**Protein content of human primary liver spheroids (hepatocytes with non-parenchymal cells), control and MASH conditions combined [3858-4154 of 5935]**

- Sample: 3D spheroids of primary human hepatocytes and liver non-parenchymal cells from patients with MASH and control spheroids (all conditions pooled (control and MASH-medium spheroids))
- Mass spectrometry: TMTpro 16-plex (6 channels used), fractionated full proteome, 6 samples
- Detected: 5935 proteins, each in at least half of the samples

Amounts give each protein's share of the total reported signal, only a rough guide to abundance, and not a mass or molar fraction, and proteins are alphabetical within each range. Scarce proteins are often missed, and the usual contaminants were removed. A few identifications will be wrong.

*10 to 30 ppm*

| gene | description |
| --- | --- |
| A1BG | Alpha-1B-glycoprotein |
| AAK1 | AP2-associated protein kinase 1 |
| ABCD4 | Lysosomal cobalamin transporter ABCD4 |
| ABHD12 | Lysophosphatidylserine lipase ABHD12 |
| ACBD4 | Acyl-CoA-binding domain-containing protein 4 |
| ACY3 | N-acyl-aromatic-L-amino acid amidohydrolase (carboxylate-forming) |
| ADAM9 | Disintegrin and metalloproteinase domain-containing protein 9 |
| ADNP | Activity-dependent neuroprotector homeobox protein |
| AIDA | Axin interactor, dorsalization-associated protein |
| ALDH3A1 | Aldehyde dehydrogenase, dimeric NADP-preferring |
| ALKBH6 | Probable RNA/DNA demethylase ALKBH6 |
| AMDHD2 | N-acetylglucosamine-6-phosphate deacetylase |
| ANAPC5 | Anaphase-promoting complex subunit 5 |
| APBB1IP | Amyloid beta A4 precursor protein-binding family B member 1-interacting protein |
| APH1A | Gamma-secretase subunit APH-1A |
| APLP2 | Amyloid beta precursor like protein 2 |
| APOO | MICOS complex subunit MIC26 |
| APTX | Aprataxin |
| ARL6IP4 | ADP-ribosylation factor-like protein 6-interacting protein 4 |
| ARPP19 | cAMP-regulated phosphoprotein 19 |
| ATP1B3 | Sodium/potassium-transporting ATPase subunit beta-3 |
| ATP8B1 | Phospholipid-transporting ATPase IC |
| ATP9B | Probable phospholipid-transporting ATPase IIB |
| ATPAF1 | ATP synthase mitochondrial F1 complex assembly factor 1 |
| BAZ1B | Tyrosine-protein kinase BAZ1B |
| BCL10 | B-cell lymphoma/leukemia 10 |
| BCR | Breakpoint cluster region protein |
| BLOC1S5 | Biogenesis of lysosome-related organelles complex 1 subunit 5 |
| BLTP2 | Bridge-like lipid transfer protein family member 2 |
| BLVRA | Biliverdin reductase A |
| BRI3BP | BRI3-binding protein |
| BRK1 | Protein BRICK1 |
| CAMK1D | Calcium/calmodulin-dependent protein kinase type 1D |
| CAMK2G | Calcium/calmodulin-dependent protein kinase type II subunit gamma |
| CARD19 | Caspase recruitment domain-containing protein 19 |
| CASP8 | Caspase-8 |
| CAVIN2 | Caveolae-associated protein 2 |
| CCDC85C | Coiled-coil domain-containing protein 85C |
| CCN1 | CCN family member 1 |
| CDC16 | Cell division cycle protein 16 homolog |
| CDC27 | Cell division cycle protein 27 homolog |
| CDK2 | Cyclin-dependent kinase 2 |
| CDK5 | Cyclin-dependent kinase 5 |
| CERT1 | Ceramide transfer protein |
| CHCHD6 | MICOS complex subunit MIC25 |
| CHD2 | Chromodomain-helicase-DNA-binding protein 2 |
| CIAO2A | Cytosolic iron-sulfur assembly component 2A |
| CIDEB | Lipid transferase CIDEB |
| CILP | Cartilage intermediate layer protein 1 |
| CLASP2 | CLIP-associating protein 2 |
| CLIP2 | CAP-Gly domain-containing linker protein 2 |
| CMC1 | COX assembly mitochondrial protein homolog |
| CNOT2 | CCR4-NOT transcription complex subunit 2 |
| COA7 | Cytochrome c oxidase assembly factor 7 |
| COBL | Protein cordon-bleu |
| COL16A1 | Collagen alpha-1(XVI) chain |
| COL5A2 | Collagen alpha-2(V) chain |
| COMMD4 | COMM domain-containing protein 4 |
| COQ8B | Atypical kinase COQ8B, mitochondrial |
| CORO1A | Coronin-1A |
| CPB2 | Carboxypeptidase B2 |
| CPNE8/CPNE5 | Copine-8 |
| CRBN | Protein cereblon |
| CREB1/ATF1 | Cyclic AMP-responsive element-binding protein 1 |
| CROT | Peroxisomal carnitine O-octanoyltransferase |
| CYRIB | CYFIP-related Rac1 interactor B |
| DCAF1 | DDB1- and CUL4-associated factor 1 |
| DCP1A | mRNA-decapping enzyme 1A |
| DDX27 | Probable ATP-dependent RNA helicase DDX27 |
| DDX56 | Probable ATP-dependent RNA helicase DDX56 |
| DGAT1 | Diacylglycerol O-acyltransferase 1 |
| DHRS2 | Dehydrogenase/reductase SDR family member 2, mitochondrial |
| DNAJB2 | DnaJ homolog subfamily B member 2 |
| DNAJC12 | DnaJ homolog subfamily C member 12 |
| DNAJC30 | DnaJ homolog subfamily C member 30, mitochondrial |
| DOLK | Dolichol kinase |
| DUT | Deoxyuridine 5'-triphosphate nucleotidohydrolase, mitochondrial |
| EBNA1BP2 | Probable rRNA-processing protein EBP2 |
| EDEM3 | ER degradation-enhancing alpha-mannosidase-like protein 3 |
| EIF2AK2 | Interferon-induced, double-stranded RNA-activated protein kinase |
| EIF2B3 | Translation initiation factor eIF2B subunit gamma |
| EMC4 | ER membrane protein complex subunit 4 |
| EMILIN2 | EMILIN-2 |
| ENSA | Alpha-endosulfine |
| ERAP2 | Endoplasmic reticulum aminopeptidase 2 |
| ERCC5 | DNA excision repair protein ERCC-5 |
| ERO1B | ERO1-like protein beta |
| EXOSC10 | Exosome complex component 10 |
| EXOSC4 | Exosome complex component RRP41 |
| FAM169A | Soluble lamin-associated protein of 75 kDa |
| FAM180A | Protein FAM180A |
| FBXO22 | F-box only protein 22 |
| FGL2 | Fibroleukin |
| FHIP2A | FHF complex subunit HOOK interacting protein 2A |
| FIP1L1 | Pre-mRNA 3'-end-processing factor FIP1 |
| FOCAD | Focadhesin |
| FPGS | Folylpolyglutamate synthase, mitochondrial |
| GABPB1 | GA-binding protein subunit beta-1 |
| GADD45GIP1 | Large ribosomal subunit protein mL64 |
| GBP7 | Guanylate-binding protein 7 |
| GCAT | 2-amino-3-ketobutyrate coenzyme A ligase, mitochondrial |
| GCKR | Glucokinase regulatory protein |
| GGACT | Gamma-glutamylaminecyclotransferase |
| GLS2 | Glutaminase liver isoform, mitochondrial |
| GNPNAT1 | Glucosamine 6-phosphate N-acetyltransferase |
| GOLT1A | Vesicle transport protein GOT1A |
| GPR107 | Protein GPR107 |
| GPR108 | Protein GPR108 |
| GRK2 | Beta-adrenergic receptor kinase 1 |
| GRSF1 | G-rich sequence factor 1 |
| GRWD1 | Glutamate-rich WD repeat-containing protein 1 |
| GSDME | Gasdermin-E |
| GYG1 | Glycogenin-1 |
| HEATR5A | HEAT repeat-containing protein 5A |
| HINT3 | Adenosine 5'-monophosphoramidase HINT3 |
| HMCN2 | Hemicentin-2 |
| HSPBP1 | Hsp70-binding protein 1 |
| IGFBP4 | Insulin-like growth factor-binding protein 4 |
| IGHG1/IGHG3 | Immunoglobulin heavy constant gamma 1 |
| IL1RAP | Interleukin-1 receptor accessory protein |
| INTS3 | Integrator complex subunit 3 |
| IPO11 | Importin-11 |
| IRF2BP1 | Interferon regulatory factor 2-binding protein 1 |
| JCAD | Junctional cadherin 5-associated protein |
| KDM1A | Lysine-specific histone demethylase 1A |
| KIFC3 | Kinesin-like protein KIFC3 |
| KRR1 | KRR1 small subunit processome component homolog |
| KYAT3 | Kynurenine--oxoglutarate transaminase 3 |
| L3HYPDH | Trans-3-hydroxy-L-proline dehydratase |
| LAGE3 | EKC/KEOPS complex subunit LAGE3 |
| LARP1B | La-related protein 1B |
| LAS1L | Ribosomal biogenesis protein LAS1L |
| LMBRD2 | G-protein coupled receptor-associated protein LMBRD2 |
| LOX | Protein-lysine 6-oxidase |
| LPL | Lipoprotein lipase |
| LRRC8A | Volume-regulated anion channel subunit LRRC8A |
| LRRC8D | Volume-regulated anion channel subunit LRRC8D |
| LYAR | Cell growth-regulating nucleolar protein |
| LZTFL1 | Leucine zipper transcription factor-like protein 1 |
| MAMDC2 | MAM domain-containing protein 2 |
| MAP1A | Microtubule-associated protein 1A |
| MARCO | Macrophage receptor MARCO |
| MBLAC2 | Acyl-coenzyme A thioesterase MBLAC2 |
| ME3 | NADP-dependent malic enzyme, mitochondrial |
| MECP2 | Methyl-CpG-binding protein 2 |
| MELTF | Melanotransferrin |
| MEPCE | 7SK snRNA methylphosphate capping enzyme |
| MGMT | Methylated-DNA--protein-cysteine methyltransferase |
| MLF2 | Myeloid leukemia factor 2 |
| MRM3 | rRNA methyltransferase 3, mitochondrial |
| MRPL14 | Large ribosomal subunit protein uL14m |
| MRPL4 | Large ribosomal subunit protein uL4m |
| MRPL40 | Large ribosomal subunit protein mL40 |
| MRPS14 | Small ribosomal subunit protein uS14m |
| MRPS30 | Large ribosomal subunit protein mL65 |
| MSRB3 | Methionine-R-sulfoxide reductase B3 |
| MTO1 | 5-taurinomethyluridine-[tRNA] synthase subunit MTO1, mitochondrial |
| MYCBP2 | E3 ubiquitin-protein ligase MYCBP2 |
| NAA50 | N-alpha-acetyltransferase 50 |
| NAV2 | Neuron navigator 2 |
| NDUFA11 | NADH dehydrogenase [ubiquinone] 1 alpha subcomplex subunit 11 |
| NDUFAF2 | NADH dehydrogenase [ubiquinone] 1 alpha subcomplex assembly factor 2 |
| NDUFAF4 | NADH dehydrogenase [ubiquinone] 1 alpha subcomplex assembly factor 4 |
| NECAP1 | Adaptin ear-binding coat-associated protein 1 |
| NEDD4L | E3 ubiquitin-protein ligase NEDD4-like |
| NENF | Neudesin |
| NES | Nestin |
| NIPSNAP2 | Protein NipSnap homolog 2 |
| NKD2 | Protein naked cuticle homolog 2 |
| NMES1 | Normal mucosa of esophagus-specific gene 1 protein |
| NOL11 | Nucleolar protein 11 |
| NUDCD1 | NudC domain-containing protein 1 |
| NUDCD2 | NudC domain-containing protein 2 |
| NUP62 | Nuclear pore glycoprotein p62 |
| OSGEP | tRNA N6-adenosine threonylcarbamoyltransferase |
| PAM16 | Mitochondrial import inner membrane translocase subunit TIM16 |
| PARP12 | Protein mono-ADP-ribosyltransferase PARP12 |
| PATJ | InaD-like protein |
| PAWR | PRKC apoptosis WT1 regulator protein |
| PBRM1 | Protein polybromo-1 |
| PCBD2 | Pterin-4-alpha-carbinolamine dehydratase 2 |
| PCID2 | PCI domain-containing protein 2 |
| PCNT | Pericentrin |
| PDCD4 | Programmed cell death protein 4 |
| PDF | Peptide deformylase, mitochondrial |
| PDGFA | Platelet-derived growth factor subunit A |
| PDK3 | [Pyruvate dehydrogenase (acetyl-transferring)] kinase isozyme 3, mitochondrial |
| PDLIM3 | PDZ and LIM domain protein 3 |
| PELP1 | Proline-, glutamic acid- and leucine-rich protein 1 |
| PEX19 | Peroxisomal biogenesis factor 19 |
| PLCD1 | 1-phosphatidylinositol 4,5-bisphosphate phosphodiesterase delta-1 |
| PLEKHG3 | Pleckstrin homology domain-containing family G member 3 |
| PLXDC2 | Plexin domain-containing protein 2 |
| PNO1 | RNA-binding protein PNO1 |
| POGLUT2 | Protein O-glucosyltransferase 2 |
| POLDIP3 | Polymerase delta-interacting protein 3 |
| POMGNT1 | Protein O-linked-mannose beta-1,2-N-acetylglucosaminyltransferase 1 |
| PPHLN1 | Periphilin-1 |
| PPP2R1B | Serine/threonine-protein phosphatase 2A 65 kDa regulatory subunit A beta isoform |
| PPP2R5D | Serine/threonine-protein phosphatase 2A 56 kDa regulatory subunit delta isoform |
| PPP2R5E | Serine/threonine-protein phosphatase 2A 56 kDa regulatory subunit epsilon isoform |
| PPP4C | Serine/threonine-protein phosphatase 4 catalytic subunit |
| PPP6R1 | Serine/threonine-protein phosphatase 6 regulatory subunit 1 |
| PRKCD | Protein kinase C delta type |
| PROZ | Vitamin K-dependent protein Z |
| PRPF4 | U4/U6 small nuclear ribonucleoprotein Prp4 |
| PSIP1 | PC4 and SFRS1-interacting protein |
| PTPN6 | Tyrosine-protein phosphatase non-receptor type 6 |
| PWP1 | Periodic tryptophan protein 1 homolog |
| PXDC1 | PX domain-containing protein 1 |
| RAB11FIP3 | Rab11 family-interacting protein 3 |
| RAB23 | Ras-related protein Rab-23 |
| RAB2B | Ras-related protein Rab-2B |
| RAE1 | mRNA export factor RAE1 |
| RALGAPB | Ral GTPase-activating protein subunit beta |
| RANBP3 | Ran-binding protein 3 |
| RBM26 | RNA-binding protein 26 |
| RCL1 | RNA 3'-terminal phosphate cyclase-like protein |
| RHBDD2 | Rhomboid domain-containing protein 2 |
| RIMOC1 | RAB7A-interacting MON1-CCZ1 complex subunit 1 |
| RNASE4 | Ribonuclease 4 |
| RNASET2 | Ribonuclease T2 |
| RNF20 | E3 ubiquitin-protein ligase BRE1A |
| RNF31 | E3 ubiquitin-protein ligase RNF31 |
| RPUSD4 | Pseudouridylate synthase RPUSD4, mitochondrial |
| RRP8 | Ribosomal RNA-processing protein 8 |
| RTN3 | Reticulon-3 |
| RUFY3 | Protein RUFY3 |
| SCAF11 | Protein SCAF11 |
| SDHAF4 | Succinate dehydrogenase assembly factor 4, mitochondrial |
| SDHD | Succinate dehydrogenase [ubiquinone] cytochrome b small subunit, mitochondrial |
| SELENOT | Thioredoxin reductase-like selenoprotein T |
| SEPTIN4 | Septin-4 |
| SEPTIN5 | Septin-5 |
| SIPA1L1 | Signal-induced proliferation-associated 1-like protein 1 |
| SIRT2 | NAD-dependent protein deacetylase sirtuin-2 |
| SLAIN2 | SLAIN motif-containing protein 2 |
| SLC1A5 | Neutral amino acid transporter B(0) |
| SMAP1 | Stromal membrane-associated protein 1 |
| SMIM12 | Small integral membrane protein 12 |
| SMPD1 | Sphingomyelin phosphodiesterase |
| SMPDL3A | Cyclic GMP-AMP phosphodiesterase SMPDL3A |
| SMYD2 | N-lysine methyltransferase SMYD2 |
| SNRPE | Small nuclear ribonucleoprotein E |
| SNX17 | Sorting nexin-17 |
| SNX30 | Sorting nexin-30 |
| SPON2 | Spondin-2 |
| SRR | Serine racemase |
| STAM | Signal transducing adapter molecule 1 |
| STK26 | Serine/threonine-protein kinase 26 |
| STK38 | Serine/threonine-protein kinase 38 |
| STK38L | Serine/threonine-protein kinase 38-like |
| STS | Steryl-sulfatase |
| SVIL | Supervillin |
| SYNE1 | Nesprin-1 |
| SYNPO2 | Synaptopodin-2 |
| SZT2 | KICSTOR complex protein SZT2 |
| TBC1D13 | TBC1 domain family member 13 |
| TCF25 | Ribosome quality control complex subunit TCF25 |
| TEX10 | Testis-expressed protein 10 |
| TEX264 | Testis-expressed protein 264 |
| THOC3 | THO complex subunit 3 |
| TIMM9 | Mitochondrial import inner membrane translocase subunit Tim9 |
| TIMP1 | Metalloproteinase inhibitor 1 |
| TMEM263 | Transmembrane protein 263 |
| TNXB | Tenascin-X |
| TRAF2 | TNF receptor-associated factor 2 |
| TTC39C | Tetratricopeptide repeat protein 39C |
| UBE2L6 | Ubiquitin/ISG15-conjugating enzyme E2 L6 |
| UBE4B | Ubiquitin conjugation factor E4 B |
| UBR1 | E3 ubiquitin-protein ligase UBR1 |
| UBR2 | E3 ubiquitin-protein ligase UBR2 |
| UCK1 | Uridine-cytidine kinase 1 |
| UNG | Uracil-DNA glycosylase |
| USP6NL | USP6 N-terminal-like protein |
| USP8 | Ubiquitin carboxyl-terminal hydrolase 8 |
| VMP1 | Vacuole membrane protein 1 |
| VPS37A | Vacuolar protein sorting-associated protein 37A |
| VPS41 | Vacuolar protein sorting-associated protein 41 homolog |
| VTI1B | Vesicle transport through interaction with t-SNAREs homolog 1B |
| WDFY1 | WD repeat and FYVE domain-containing protein 1 |
| WDR13 | WD repeat-containing protein 13 |
| WDR33 | pre-mRNA 3' end processing protein WDR33 |
| WDR37 | WD repeat-containing protein 37 |
| WDR5 | WD repeat-containing protein 5 |
| WDR7 | WD repeat-containing protein 7 |
| WDR91 | WD repeat-containing protein 91 |
| WLS | Protein wntless homolog |
| XIAP | E3 ubiquitin-protein ligase XIAP |
| XPO4 | Exportin-4 |
| XPOT | Exportin-T |
| YTHDF3 | YTH domain-containing family protein 3 |
| ZBTB8OS | Protein archease |
| ZFP36L1 | mRNA decay activator protein ZFP36L1 |
| ZFPL1 | Zinc finger protein-like 1 |
| ZFYVE19 | Abscission/NoCut checkpoint regulator |
| ZPR1 | Zinc finger protein ZPR1 |